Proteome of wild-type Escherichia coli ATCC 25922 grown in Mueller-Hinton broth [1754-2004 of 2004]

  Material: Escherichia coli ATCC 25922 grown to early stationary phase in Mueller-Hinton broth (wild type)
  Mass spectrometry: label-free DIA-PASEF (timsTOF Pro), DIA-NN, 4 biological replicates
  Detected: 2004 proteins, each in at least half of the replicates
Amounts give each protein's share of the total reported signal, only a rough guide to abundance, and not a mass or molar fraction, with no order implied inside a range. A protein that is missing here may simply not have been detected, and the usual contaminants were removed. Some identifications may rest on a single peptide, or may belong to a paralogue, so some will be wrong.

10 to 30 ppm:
  aaeR, HTH-type transcriptional activator AaeR
  ade, Adenine deaminase
  aer, Aerotaxis receptor
  alsB, D-allose-binding periplasmic protein
  araB, Ribulokinase
  argB, Acetylglutamate kinase
  argH, Argininosuccinate lyase
  barA, Signal transduction histidine-protein kinase BarA
  bioA, Adenosylmethionine-8-amino-7-oxononanoate aminotransferase
  bioB, Biotin synthase
  bioF, 8-amino-7-oxononanoate synthase
  birA, Bifunctional ligase/repressor BirA
  ccmH, Cytochrome c-type biogenesis protein CcmH
  chiA, Probable bifunctional chitinase/lysozyme
  cirA, Colicin I receptor
  cobT, Nicotinate-nucleotide--dimethylbenzimidazole phosphoribosyltransferase
  cpxP, Periplasmic protein CpxP
  cspB, Cold shock-like protein CspB
  cysC, Adenylyl-sulfate kinase
  dcuS, Sensor histidine kinase DcuS
  dmsB, Anaerobic dimethyl sulfoxide reductase chain B
  ebgR, HTH-type transcriptional regulator EbgR
  endA, Endonuclease-1
  entH, Proofreading thioesterase EntH
  evgS, Sensor protein EvgS
  exuT, Hexuronate transporter
  fadL, Long-chain fatty acid transport protein
  fieF, Cation-efflux pump FieF
  fixC, Protein FixC
  flgE, Flagellar hook protein FlgE
  flgM, Negative regulator of flagellin synthesis
  fliG, Flagellar motor switch protein FliG
  flk, Flagellar regulator flk
  fsaA, Fructose-6-phosphate aldolase 1
  fsaB, Fructose-6-phosphate aldolase 2
  ftsB, Cell division protein FtsB
  fucR, L-fucose operon activator
  gabT, 4-aminobutyrate aminotransferase GabT
  gatC, PTS system galactitol-specific EIIC component
  gatD, Galactitol 1-phosphate 5-dehydrogenase
  gcvA, Glycine cleavage system transcriptional activator
  gcvH, Glycine cleavage system H protein
  glpA, Anaerobic glycerol-3-phosphate dehydrogenase subunit A
  grxA, Glutaredoxin 1
  gsiA, Glutathione import ATP-binding protein GsiA
  hexR, HTH-type transcriptional regulator HexR
  holB, DNA polymerase III subunit delta'
  holC, DNA polymerase III subunit chi
  hyaB, Hydrogenase-1 large chain
  hycA, Formate hydrogenlyase regulatory protein HycA
  iaaA, Isoaspartyl peptidase
  ilvG, Putative acetolactate synthase isozyme 2 large subunit
  ilvH, Acetolactate synthase isozyme 3 small subunit
  kbaY, D-tagatose-1,6-bisphosphate aldolase subunit KbaY
  kbaZ, D-tagatose-1,6-bisphosphate aldolase subunit KbaZ
  kdpE, KDP operon transcriptional regulatory protein KdpE
  kdsC, 3-deoxy-D-manno-octulosonate 8-phosphate phosphatase KdsC
  kefF, Glutathione-regulated potassium-efflux system ancillary protein KefF
  kefG, Glutathione-regulated potassium-efflux system ancillary protein KefG
  leuA, 2-isopropylmalate synthase
  lnt, Apolipoprotein N-acyltransferase
  lptF, Lipopolysaccharide export system permease protein LptF
  malS, Periplasmic alpha-amylase
  mdlB, Multidrug resistance-like ATP-binding protein MdlB
  mdtA, Multidrug resistance protein MdtA
  melR, Melibiose operon regulatory protein
  mepA, Penicillin-insensitive murein endopeptidase
  metC, Cystathionine beta-lyase MetC
  moaD, Molybdopterin synthase sulfur carrier subunit
  mscK, Mechanosensitive channel MscK
  msrA, Peptide methionine sulfoxide reductase MsrA
  mutL, DNA mismatch repair protein MutL
  nadK, NAD kinase
  narH, Respiratory nitrate reductase 1 beta chain
  nfrA, Bacteriophage adsorption protein A
  nhaR, Transcriptional activator protein NhaR
  nikD, Nickel import ATP-binding protein NikD
  norR, Anaerobic nitric oxide reductase transcription regulator NorR
  nth, Endonuclease III
  nuoE, NADH-quinone oxidoreductase subunit E
  oppB, Oligopeptide transport system permease protein OppB
  osmC, Peroxiredoxin OsmC
  osmY, Osmotically-inducible protein Y
  otnK, 3-oxo-tetronate kinase
  oxc, Oxalyl-CoA decarboxylase
  pdeA, Probable cyclic di-GMP phosphodiesterase PdeA
  pdeL, Cyclic di-GMP phosphodiesterase PdeL
  pdeN, Probable cyclic di-GMP phosphodiesterase PdeN
  pldA, Phospholipase A1
  pldB, Lysophospholipase L2
  plsY, Probable glycerol-3-phosphate acyltransferase
  pncB, Nicotinate phosphoribosyltransferase
  pnuC, Nicotinamide riboside transporter PnuC
  potF, Putrescine-binding periplasmic protein PotF
  pqqU, Pyrroloquinoline quinone transporter
  proV, Glycine betaine/proline betaine transport system ATP-binding protein ProV
  proW, Glycine betaine/proline betaine transport system permease protein ProW
  proX, Glycine betaine/proline betaine-binding periplasmic protein
  radD, Putative DNA repair helicase RadD
  rclA, Probable pyridine nucleotide-disulfide oxidoreductase RclA
  rcsC, Sensor histidine kinase RcsC
  rcsD, Phosphotransferase RcsD
  rcsF, Outer membrane lipoprotein RcsF
  rdsA, Ribosomal RNA dihydrouridine synthase
  recF, DNA replication and repair protein RecF
  rihB, Pyrimidine-specific ribonucleoside hydrolase RihB
  rlmD, 23S rRNA (uracil(1939)-C(5))-methyltransferase RlmD
  rpoE, ECF RNA polymerase sigma-E factor
  rseA, Anti-sigma-E factor RseA
  rspB, Starvation-sensing protein RspB
  rstB, Sensor protein RstB
  selU, tRNA 2-selenouridine synthase
  srkA, Stress response kinase A
  srlD, Sorbitol-6-phosphate 2-dehydrogenase
  srlR, Glucitol operon repressor
  tapT, tRNA-uridine aminocarboxypropyltransferase
  tatA, Sec-independent protein translocase protein TatA
  thiF, Sulfur carrier protein ThiS adenylyltransferase
  thiH, 2-iminoacetate synthase
  thiQ, Thiamine import ATP-binding protein ThiQ
  topB, DNA topoisomerase 3
  trmH, tRNA (guanosine(18)-2'-O)-methyltransferase
  tufA, Elongation factor Tu 1
  tus, DNA replication terminus site-binding protein
  tusA, Sulfur carrier protein TusA
  tusC, Protein TusC
  uhpA, Transcriptional regulatory protein UhpA
  vsr, DNA mismatch endonuclease Vsr
  wecD, dTDP-fucosamine acetyltransferase
  yacC, Uncharacterized protein YacC
  yadE, Uncharacterized protein YadE
  ybbO, Uncharacterized oxidoreductase YbbO
  ybcY, Putative uncharacterized protein YbcY
  ybdZ, Enterobactin biosynthesis protein YbdZ
  ybhB, UPF0098 protein YbhB
  ybjN, Uncharacterized protein YbjN
  yceF, 7-methyl-GTP pyrophosphatase
  ycfL, Uncharacterized protein YcfL
  yciW, Uncharacterized protein YciW
  ydbH, Probable phospholipid transport protein YdbH
  ydcL, Uncharacterized lipoprotein YdcL
  yddE, Uncharacterized isomerase YddE
  ydeP, Protein YdeP
  ydfI, Uncharacterized oxidoreductase YdfI
  yedD, Uncharacterized lipoprotein YedD
  yedF, Putative sulfur carrier protein YedF
  yegP, UPF0339 protein YegP
  yejA, Uncharacterized protein YejA
  yfaZ, Outer membrane protein YfaZ
  yfdX, Protein YfdX
  yfeY, Uncharacterized protein YfeY
  yggT, Uncharacterized protein YggT
  yhaH, Inner membrane protein YhaH
  yhaK, Pirin-like protein YhaK
  yhfZ, Uncharacterized protein YhfZ
  yhhJ, Inner membrane transport permease YhhJ
  yicI, Alpha-xylosidase
  yicN, Uncharacterized protein YicN
  yidR, Uncharacterized protein YidR
  yigA, Uncharacterized protein YigA
  yigI, Medium/long-chain acyl-CoA thioesterase YigI
  yihI, Der GTPase-activating protein YihI
  yjdC, HTH-type transcriptional regulator YjdC
  yphC, Uncharacterized zinc-type alcohol dehydrogenase-like protein YphC
  yqhC, HTH-type transcriptional regulator YqhC
  yraR, Putative NAD(P)-binding protein YraR
  ytfP, Gamma-glutamylcyclotransferase family protein YtfP
  zapD, Cell division protein ZapD

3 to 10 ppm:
  acrD, Probable aminoglycoside efflux pump
  amiA, N-acetylmuramoyl-L-alanine amidase AmiA
  argA, Amino-acid acetyltransferase
  bolA, DNA-binding transcriptional regulator BolA
  borD, Prophage lipoprotein Bor homolog
  btuD, Vitamin B12 import ATP-binding protein BtuD
  btuF, Vitamin B12-binding protein
  citD, Citrate lyase acyl carrier protein
  citT, Citrate/succinate antiporter
  dapF, Diaminopimelate epimerase
  dedA, Protein DedA
  dsbD, Thiol:disulfide interchange protein DsbD
  emrB, Multidrug export protein EmrB
  epmB, L-lysine 2,3-aminomutase
  fecE, Fe(3+) dicitrate transport ATP-binding protein FecE
  fhuD, Iron(3+)-hydroxamate-binding protein FhuD
  fhuE, Hydroxamate siderophore receptor FhuE
  glnL, Sensory histidine kinase/phosphatase NtrB
  glrK, Sensor histidine kinase GlrK
  hemF, Oxygen-dependent coproporphyrinogen-III oxidase
  higA, Antitoxin HigA
  ilvN, Acetolactate synthase isozyme 1 small subunit
  ispE, 4-diphosphocytidyl-2-C-methyl-D-erythritol kinase
  lhgD, L-2-hydroxyglutarate dehydrogenase
  lpxK, Tetraacyldisaccharide 4'-kinase
  mdoB, Phosphoglycerol transferase I
  mntH, Divalent metal cation transporter MntH
  mqo, Malate:quinone oxidoreductase
  nemR, HTH-type transcriptional repressor NemR
  nfi, Endonuclease V
  nuoK, NADH-quinone oxidoreductase subunit K
  pqiC, Intermembrane transport lipoprotein PqiC
  priA, Replication restart protein PriA
  prlF, Antitoxin PrlF
  prmC, Release factor glutamine methyltransferase
  pxpB, 5-oxoprolinase subunit B
  queD, 6-carboxy-5,6,7,8-tetrahydropterin synthase
  rcnB, Nickel/cobalt homeostasis protein RcnB
  rpoH, RNA polymerase sigma factor RpoH
  sbmA, Peptide antibiotic transporter SbmA
  sdhC, Succinate dehydrogenase cytochrome b556 subunit
  secG, Protein-export membrane protein SecG
  selO, Protein nucleotidyltransferase SelO
  shiA, Shikimate transporter
  thiM, Hydroxyethylthiazole kinase
  thpR, RNA 2',3'-cyclic phosphodiesterase
  trpR, Trp operon repressor
  ubiU, Ubiquinone biosynthesis protein UbiU
  uxuR, Uxu operon transcriptional regulator
  yaeR, Uncharacterized protein YaeR
  ybdF, Uncharacterized protein YbdF
  ybiV, Sugar phosphatase YbiV
  ybjQ, UPF0145 protein YbjQ
  yebE, Inner membrane protein YebE
  yebO, Uncharacterized protein YebO
  yefM, Antitoxin YefM
  yfhH, Uncharacterized HTH-type transcriptional regulator YfhH
  yfiB, Putative lipoprotein YfiB
  ygdG, Flap endonuclease Xni
  yjhG, D-xylonate dehydratase YjhG
  ylaC, Inner membrane protein YlaC
  yobH, Uncharacterized protein YobH
  yohK, Inner membrane protein YohK
  yqjG, Glutathionyl-hydroquinone reductase YqjG
  yrfG, GMP/IMP nucleotidase YrfG
  ytfB, Cell division protein YtfB

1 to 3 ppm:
  baeS, Signal transduction histidine-protein kinase BaeS
  cusS, Sensor histidine kinase CusS
  cysW, Sulfate transport system permease protein CysW
  dgcJ, Probable diguanylate cyclase DgcJ
  menA, 1,4-dihydroxy-2-naphthoate octaprenyltransferase
  potG, Putrescine transport ATP-binding protein PotG
  preT, NAD-dependent dihydropyrimidine dehydrogenase subunit PreT
  rcdA, HTH-type transcriptional regulator RcdA
  rsmJ, Ribosomal RNA small subunit methyltransferase J
  smrA, Probable DNA endonuclease SmrA
  torT, Periplasmic protein TorT
  ydiK, Putative transport protein YdiK
  yecE, UPF0759 protein YecE
  yfhG, Uncharacterized protein YfhG
  ygjP, UTP pyrophosphatase
  yjjU, Uncharacterized protein YjjU

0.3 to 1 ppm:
  sanA, Protein SanA